Proteome of the human SUM159PT mesenchymal breast cancer cell line (rows 1–254 of 5597)

SUM159PT is a triple-negative, basal B (claudin-low) breast cancer line derived from an anaplastic carcinoma, with mesenchymal morphology. Cells were grown as monolayers in RPMI-1640 with fetal bovine serum and lysed whole for TMT-labelled proteomics.

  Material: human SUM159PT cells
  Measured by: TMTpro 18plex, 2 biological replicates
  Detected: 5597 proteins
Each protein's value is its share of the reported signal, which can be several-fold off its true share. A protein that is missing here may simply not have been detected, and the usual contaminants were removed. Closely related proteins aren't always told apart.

VIM (Vimentin) [P08670]: 0.7%; AHNAK (Neuroblast differentiation-associated protein AHNAK) [Q09666]: 0.67%; GAPDH (Glyceraldehyde-3-phosphate dehydrogenase) [P04406]: 0.63%; MYH9 (Myosin-9) [P35579]: 0.51%; PLEC (Plectin) [Q15149]: 0.47%; PRKDC (DNA-dependent protein kinase catalytic subunit) [P78527]: 0.43%; PKM (Pyruvate kinase PKM) [P14618]: 0.41%; DYNC1H1 (Cytoplasmic dynein 1 heavy chain 1) [Q14204]: 0.37%; FASN (Fatty acid synthase) [P49327]: 0.29%; ENO1 (Alpha-enolase) [P06733]: 0.27%; FLNA (Filamin-A) [P21333]: 0.26%; HSP90B1 (Endoplasmin) [P14625]: 0.26%; H4C1 (Histone H4) [P62805]: 0.25%; HSPD1 (60 kDa heat shock protein, mitochondrial) [P10809]: 0.24%; TLN1 (Talin-1) [Q9Y490]: 0.24%; TKT (Transketolase) [P29401]: 0.23%; SPTAN1 (Spectrin alpha chain, non-erythrocytic 1) [Q13813]: 0.23%; EEF2 (Elongation factor 2) [P13639]: 0.23%; GCN1 (Stalled ribosome sensor GCN1) [Q92616]: 0.22%; MYOF (Myoferlin) [Q9NZM1]: 0.21%; VCL (Vinculin) [P18206]: 0.21%.
LMNA (Prelamin-A/C) [P02545]: 0.21%; NCL (Nucleolin) [P19338]: 0.2%; EEF1A1 (Elongation factor 1-alpha 1) [P68104]: 0.19%; RRBP1 (Ribosome-binding protein 1) [Q9P2E9]: 0.19%; LDHA (L-lactate dehydrogenase A chain) [P00338]: 0.19%; PGK1 (Phosphoglycerate kinase 1) [P00558]: 0.18%; TPI1 (Triosephosphate isomerase) [P60174]: 0.18%; CLTC (Clathrin heavy chain 1) [Q00610]: 0.18%; ANXA2 (Annexin A2) [P07355]: 0.18%; NNT (NAD(P) transhydrogenase, mitochondrial) [Q13423]: 0.17%; AKR1B1 (Aldo-keto reductase family 1 member B1) [P15121]: 0.17%; HSPA8 (Heat shock cognate 71 kDa protein) [P11142]: 0.16%; FLNB (Filamin-B) [O75369]: 0.15%; MAP4 (Microtubule-associated protein 4) [P27816]: 0.15%; G6PD (Glucose-6-phosphate 1-dehydrogenase) [P11413]: 0.15%; UBA1 (Ubiquitin-like modifier-activating enzyme 1) [P22314]: 0.15%; NPM1 (Nucleophosmin) [P06748]: 0.15%; RPL4 (Large ribosomal subunit protein uL4) [P36578]: 0.15%; LRPPRC (Leucine-rich PPR motif-containing protein, mitochondrial) [P42704]: 0.15%; UBR4 (E3 ubiquitin-protein ligase UBR4) [Q5T4S7]: 0.15%; VCP (Transitional endoplasmic reticulum ATPase) [P55072]: 0.15%.
SNRNP200 (U5 small nuclear ribonucleoprotein 200 kDa helicase) [O75643]: 0.15%; IQGAP1 (Ras GTPase-activating-like protein IQGAP1) [P46940]: 0.14%; SERPINH1 (Serpin H1) [P50454]: 0.14%; PFN1 (Profilin-1) [P07737]: 0.14%; PRPF8 (Pre-mRNA-processing-splicing factor 8) [Q6P2Q9]: 0.14%; CALR (Calreticulin) [P27797]: 0.14%; PPIA (Peptidyl-prolyl cis-trans isomerase A) [P62937]: 0.14%; CKAP5 (Cytoskeleton-associated protein 5) [Q14008]: 0.14%; HSP90AA1 (Heat shock protein HSP 90-alpha) [P07900]: 0.14%; XRCC6 (X-ray repair cross-complementing protein 6) [P12956]: 0.14%; HSPA5 (Endoplasmic reticulum chaperone BiP) [P11021]: 0.14%; ACTB (Actin, cytoplasmic 1) [P60709]: 0.14%; RANBP2 (E3 SUMO-protein ligase RanBP2) [P49792]: 0.13%; ACLY (ATP-citrate synthase) [P53396]: 0.13%; SYNE2 (Nesprin-2) [Q8WXH0]: 0.13%; PDIA3 (Protein disulfide-isomerase A3) [P30101]: 0.13%; HNRNPU (Heterogeneous nuclear ribonucleoprotein U) [Q00839]: 0.13%; MACF1 (Microtubule-actin cross-linking factor 1, isoforms 1/2/3/4/5) [Q9UPN3]: 0.13%; PPIB (Peptidyl-prolyl cis-trans isomerase B) [P23284]: 0.13%; PDIA4 (Protein disulfide-isomerase A4) [P13667]: 0.13%; XPO1 (Exportin-1) [O14980]: 0.12%.
TAGLN2 (Transgelin-2) [P37802]: 0.12%; HUWE1 (E3 ubiquitin-protein ligase HUWE1) [Q7Z6Z7]: 0.12%; HNRNPC (Heterogeneous nuclear ribonucleoproteins C1/C2) [P07910]: 0.12%; DST (Dystonin) [Q03001]: 0.12%; FSCN1 (Fascin) [Q16658]: 0.12%; HSP90AB1 (Heat shock protein HSP 90-beta) [P08238]: 0.12%; KPNB1 (Importin subunit beta-1) [Q14974]: 0.12%; ACTN1 (Alpha-actinin-1) [P12814]: 0.12%; SPTBN1 (Spectrin beta chain, non-erythrocytic 1) [Q01082]: 0.12%; P4HB (Protein disulfide-isomerase) [P07237]: 0.12%; TPR (Nucleoprotein TPR) [P12270]: 0.12%; COPB1 (Coatomer subunit beta) [P53618]: 0.12%; XRCC5 (X-ray repair cross-complementing protein 5) [P13010]: 0.12%; H1-2 (Histone H1.2) [P16403]: 0.11%; KRT8 (Keratin, type II cytoskeletal 8) [P05787]: 0.11%; MYO1B (Unconventional myosin-Ib) [O43795]: 0.11%; ALDOA (Fructose-bisphosphate aldolase A) [P04075]: 0.11%; ECPAS (Proteasome adapter and scaffold protein ECM29) [Q5VYK3]: 0.11%; COPA (Coatomer subunit alpha) [P53621]: 0.11%; ANPEP (Aminopeptidase N) [P15144]: 0.11%; PARP1 (Poly [ADP-ribose] polymerase 1) [P09874]: 0.11%.
GSTP1 (Glutathione S-transferase P) [P09211]: 0.11%; MVP (Major vault protein) [Q14764]: 0.11%; H1-4 (Histone H1.4) [P10412]: 0.11%; TALDO1 (Transaldolase) [P37837]: 0.11%; KTN1 (Kinectin) [Q86UP2]: 0.11%; NUMA1 (Nuclear mitotic apparatus protein 1) [Q14980]: 0.11%; ACTN4 (Alpha-actinin-4) [O43707]: 0.11%; HNRNPK (Heterogeneous nuclear ribonucleoprotein K) [P61978]: 0.1%; DHX9 (ATP-dependent RNA helicase A) [Q08211]: 0.1%; HSPE1 (10 kDa heat shock protein, mitochondrial) [P61604]: 0.1%; H2BC12L (Histone H2B type F-S) [P57053]: 0.1%; HADHA (Trifunctional enzyme subunit alpha, mitochondrial) [P40939]: 0.1%; HDLBP (Vigilin) [Q00341]: 0.1%; ATP5F1B (ATP synthase F(1) complex subunit beta, mitochondrial) [P06576]: 0.1%; SLC25A3 (Solute carrier family 25 member 3) [Q00325]: 0.1%; LGALS1 (Galectin-1) [P09382]: 0.1%; CCT5 (T-complex protein 1 subunit epsilon) [P48643]: 0.1%; MTHFD1 (C-1-tetrahydrofolate synthase, cytoplasmic) [P11586]: 0.099%; GTF2I (General transcription factor II-I) [P78347]: 0.099%; TARS1 (Threonine--tRNA ligase 1, cytoplasmic) [P26639]: 0.099%; TXN (Thioredoxin) [P10599]: 0.099%.
CKAP4 (Cytoskeleton-associated protein 4) [Q07065]: 0.098%; EIF3A (Eukaryotic translation initiation factor 3 subunit A) [Q14152]: 0.098%; ANXA5 (Annexin A5) [P08758]: 0.097%; VDAC1 (Non-selective voltage-gated ion channel VDAC1) [P21796]: 0.097%; STIP1 (Stress-induced-phosphoprotein 1) [P31948]: 0.096%; TOP2B (DNA topoisomerase 2-beta) [Q02880]: 0.095%; CAND1 (Cullin-associated NEDD8-dissociated protein 1) [Q86VP6]: 0.095%; PFKP (ATP-dependent 6-phosphofructokinase, platelet type) [Q01813]: 0.095%; HNRNPM (Heterogeneous nuclear ribonucleoprotein M) [P52272]: 0.093%; CAD (Multifunctional protein CAD) [P27708]: 0.093%; ANXA1 (Annexin A1) [P04083]: 0.092%; RPLP0 (Large ribosomal subunit protein uL10) [P05388]: 0.092%; HSD17B4 (Peroxisomal multifunctional enzyme type 2) [P51659]: 0.092%; EPRS1 (Bifunctional glutamate/proline--tRNA ligase) [P07814]: 0.091%; H1-3 (Histone H1.3) [P16402]: 0.091%; NPEPPS (Puromycin-sensitive aminopeptidase) [P55786]: 0.09%; EIF4G1 (Eukaryotic translation initiation factor 4 gamma 1) [Q04637]: 0.09%; CFL1 (Cofilin-1) [P23528]: 0.089%; CAT (Catalase) [P04040]: 0.088%; MAP1B (Microtubule-associated protein 1B) [P46821]: 0.088%; RNF213 (E3 ubiquitin-protein ligase RNF213) [Q63HN8]: 0.088%.
RPS2 (Small ribosomal subunit protein uS5) [P15880]: 0.088%; GPI (Glucose-6-phosphate isomerase) [P06744]: 0.088%; CCT3 (T-complex protein 1 subunit gamma) [P49368]: 0.087%; DDB1 (DNA damage-binding protein 1) [Q16531]: 0.085%; TCP1 (T-complex protein 1 subunit alpha) [P17987]: 0.085%; TXNRD1 (Thioredoxin reductase 1, cytoplasmic) [Q16881]: 0.085%; MDH2 (Malate dehydrogenase, mitochondrial) [P40926]: 0.085%; CSE1L (Exportin-2) [P55060]: 0.084%; YARS1 (Tyrosine--tRNA ligase, cytoplasmic) [P54577]: 0.084%; HYOU1 (Hypoxia up-regulated protein 1) [Q9Y4L1]: 0.084%; PGD (6-phosphogluconate dehydrogenase, decarboxylating) [P52209]: 0.083%; PRDX1 (Peroxiredoxin-1) [Q06830]: 0.083%; KRT18 (Keratin, type I cytoskeletal 18) [P05783]: 0.082%; DDX1 (ATP-dependent RNA helicase DDX1) [Q92499]: 0.082%; CCT7 (T-complex protein 1 subunit eta) [Q99832]: 0.082%; EEA1 (Early endosome antigen 1) [Q15075]: 0.082%; TRRAP (Transformation/transcription domain-associated protein) [Q9Y4A5]: 0.082%; ANXA6 (Annexin A6) [P08133]: 0.082%; AP2A1 (AP-2 complex subunit alpha-1) [O95782]: 0.081%; SF3B3 (Splicing factor 3B subunit 3) [Q15393]: 0.08%; CNOT1 (CCR4-NOT transcription complex subunit 1) [A5YKK6]: 0.08%.
RPSA (Small ribosomal subunit protein uS2) [P08865]: 0.08%; CCT6A (T-complex protein 1 subunit zeta) [P40227]: 0.08%; RPL7A (Large ribosomal subunit protein eL8) [P62424]: 0.08%; GART (Trifunctional purine biosynthetic protein adenosine-3) [P22102]: 0.08%; CCT2 (T-complex protein 1 subunit beta) [P78371]: 0.079%; RACK1 (Small ribosomal subunit protein RACK1) [P63244]: 0.079%; SUPT16H (FACT complex subunit SPT16) [Q9Y5B9]: 0.079%; SND1 (Staphylococcal nuclease domain-containing protein 1) [Q7KZF4]: 0.079%; EFTUD2 (116 kDa U5 small nuclear ribonucleoprotein component) [Q15029]: 0.078%; CSDE1 (Cold shock domain-containing protein E1) [O75534]: 0.078%; IPO5 (Importin-5) [O00410]: 0.078%; RPS3A (Small ribosomal subunit protein eS1) [P61247]: 0.078%; HSPA1B (Heat shock 70 kDa protein 1B) [P0DMV9]: 0.078%; RPS3 (Small ribosomal subunit protein uS3) [P23396]: 0.078%; YWHAZ (14-3-3 protein zeta/delta) [P63104]: 0.078%; IMMT (MICOS complex subunit MIC60) [Q16891]: 0.077%; EIF4G2 (Eukaryotic translation initiation factor 4 gamma 2) [P78344]: 0.077%; HEATR1 (HEAT repeat-containing protein 1) [Q9H583]: 0.077%; ALDH18A1 (Delta-1-pyrroline-5-carboxylate synthase) [P54886]: 0.076%; RPN1 (Dolichyl-diphosphooligosaccharide--protein glycosyltransferase subunit 1) [P04843]: 0.076%; LDHB (L-lactate dehydrogenase B chain) [P07195]: 0.076%.
PGAM1 (Phosphoglycerate mutase 1) [P18669]: 0.076%; MCM2 (DNA replication licensing factor MCM2) [P49736]: 0.075%; CCT4 (T-complex protein 1 subunit delta) [P50991]: 0.075%; RPS9 (Small ribosomal subunit protein uS4) [P46781]: 0.075%; VARS1 (Valine--tRNA ligase) [P26640]: 0.075%; UGDH (UDP-glucose 6-dehydrogenase) [O60701]: 0.075%; RPL7 (Large ribosomal subunit protein uL30) [P18124]: 0.074%; HSPA4 (Heat shock 70 kDa protein 4) [P34932]: 0.074%; CTSD (Cathepsin D) [P07339]: 0.074%; TFRC (Transferrin receptor protein 1) [P02786]: 0.074%; RARS1 (Arginine--tRNA ligase, cytoplasmic) [P54136]: 0.074%; PHB2 (Prohibitin-2) [Q99623]: 0.074%; CCT8 (T-complex protein 1 subunit theta) [P50990]: 0.074%; UTRN (Utrophin) [P46939]: 0.074%; CUL4B (Cullin-4B) [Q13620]: 0.073%; SMC1A (Structural maintenance of chromosomes protein 1A) [Q14683]: 0.073%; CTNNA1 (Catenin alpha-1) [P35221]: 0.073%; MSN (Moesin) [P26038]: 0.072%; HK1 (Hexokinase-1) [P19367]: 0.072%; HSPH1 (Heat shock protein 105 kDa) [Q92598]: 0.072%; WDR1 (WD repeat-containing protein 1) [O75083]: 0.071%.
GOLGB1 (Golgin subfamily B member 1) [Q14789]: 0.071%; PSMD1 (26S proteasome non-ATPase regulatory subunit 1) [Q99460]: 0.071%; TUBB (Tubulin beta chain) [P07437]: 0.071%; ACACA (Acetyl-CoA carboxylase 1) [Q13085]: 0.071%; HSPA9 (Stress-70 protein, mitochondrial) [P38646]: 0.071%; GDI2 (Rab GDP dissociation inhibitor beta) [P50395]: 0.071%; CORO1C (Coronin-1C) [Q9ULV4]: 0.07%; EIF5A (Eukaryotic translation initiation factor 5A-1) [P63241]: 0.07%; COPB2 (Coatomer subunit beta') [P35606]: 0.07%; LRRC59 (Leucine-rich repeat-containing protein 59) [Q96AG4]: 0.07%; NUP205 (Nuclear pore complex protein Nup205) [Q92621]: 0.07%; GANAB (Neutral alpha-glucosidase AB) [Q14697]: 0.07%; HNRNPD (Heterogeneous nuclear ribonucleoprotein D0) [Q14103]: 0.069%; RPS16 (Small ribosomal subunit protein uS9) [P62249]: 0.069%; ILF3 (Interleukin enhancer-binding factor 3) [Q12906]: 0.069%; ITGA2 (Integrin alpha-2) [P17301]: 0.069%; SEC31A (Protein transport protein Sec31A) [O94979]: 0.069%; ATP1A1 (Sodium/potassium-transporting ATPase subunit alpha-1) [P05023]: 0.068%; IPO7 (Importin-7) [O95373]: 0.068%; ATP5F1A (ATP synthase F(1) complex subunit alpha, mitochondrial) [P25705]: 0.068%; CCAR2 (Cell cycle and apoptosis regulator protein 2) [Q8N163]: 0.068%.
CLIC1 (Chloride intracellular channel protein 1) [O00299]: 0.068%; RRP12 (RRP12-like protein) [Q5JTH9]: 0.068%; ARCN1 (Coatomer subunit delta) [P48444]: 0.068%; DPYSL2 (Dihydropyrimidinase-related protein 2) [Q16555]: 0.068%; USP9X (Ubiquitin carboxyl-terminal hydrolase 9X) [Q93008]: 0.067%; PRDX3 (Thioredoxin-dependent peroxide reductase, mitochondrial) [P30048]: 0.067%; PGM1 (Phosphoglucomutase-1) [P36871]: 0.067%; SF3B1 (Splicing factor 3B subunit 1) [O75533]: 0.067%; MYBBP1A (Myb-binding protein 1A) [Q9BQG0]: 0.067%; NSF (Vesicle-fusing ATPase) [P46459]: 0.067%; UBA6 (Ubiquitin-like modifier-activating enzyme 6) [A0AVT1]: 0.066%; PDCD11 (Protein RRP5 homolog) [Q14690]: 0.066%; KRT7 (Keratin, type II cytoskeletal 7) [P08729]: 0.066%; RAB7A (Ras-related protein Rab-7a) [P51149]: 0.066%; LETM1 (Mitochondrial proton/calcium exchanger protein) [O95202]: 0.065%; AHNAK2 (Protein AHNAK2) [Q8IVF2]: 0.065%; RPL23 (Large ribosomal subunit protein uL14) [P62829]: 0.065%; EIF5B (Eukaryotic translation initiation factor 5B) [O60841]: 0.065%; SH3KBP1 (SH3 domain-containing kinase-binding protein 1) [Q96B97]: 0.065%; VPS13C (Intermembrane lipid transfer protein VPS13C) [Q709C8]: 0.065%; RPS4X (Small ribosomal subunit protein eS4, X isoform) [P62701]: 0.065%.
LRBA (Lipopolysaccharide-responsive and beige-like anchor protein) [P50851]: 0.064%; ERAP1 (Endoplasmic reticulum aminopeptidase 1) [Q9NZ08]: 0.064%; IMPDH2 (Inosine-5'-monophosphate dehydrogenase 2) [P12268]: 0.064%; MCM5 (DNA replication licensing factor MCM5) [P33992]: 0.064%; UGGT1 (UDP-glucose:glycoprotein glucosyltransferase 1) [Q9NYU2]: 0.063%; EEF1G (Elongation factor 1-gamma) [P26641]: 0.063%; RPL10A (Large ribosomal subunit protein uL1) [P62906]: 0.063%; IGF2R (Cation-independent mannose-6-phosphate receptor) [P11717]: 0.063%; ABCE1 (ATP-binding cassette sub-family E member 1) [P61221]: 0.063%; AP3B1 (AP-3 complex subunit beta-1) [O00203]: 0.063%; RECQL (ATP-dependent DNA helicase Q1) [P46063]: 0.062%; PSMD2 (26S proteasome non-ATPase regulatory subunit 2) [Q13200]: 0.062%; SRPRA (Signal recognition particle receptor subunit alpha) [P08240]: 0.062%; ETF1 (Eukaryotic peptide chain release factor subunit 1) [P62495]: 0.062%; TNPO1 (Transportin-1) [Q92973]: 0.062%; SRP72 (Signal recognition particle subunit SRP72) [O76094]: 0.062%; DDX3X (ATP-dependent RNA helicase DDX3X) [O00571]: 0.062%; EIF3B (Eukaryotic translation initiation factor 3 subunit B) [P55884]: 0.062%; RPL18 (Large ribosomal subunit protein eL18) [Q07020]: 0.062%; RPL11 (Large ribosomal subunit protein uL5) [P62913]: 0.061%; VPS35 (Vacuolar protein sorting-associated protein 35) [Q96QK1]: 0.061%.
SEPTIN9 (Septin-9) [Q9UHD8]: 0.061%; AARS1 (Alanine--tRNA ligase, cytoplasmic) [P49588]: 0.061%.

Vimentin is the most abundant protein, and the collagen chaperone SERPINH1 (HSP47) and calreticulin are also high, consistent with a mesenchymal, matrix-producing phenotype. Glycolytic enzymes and the aldo-keto reductase AKR1B1 are prominent as well.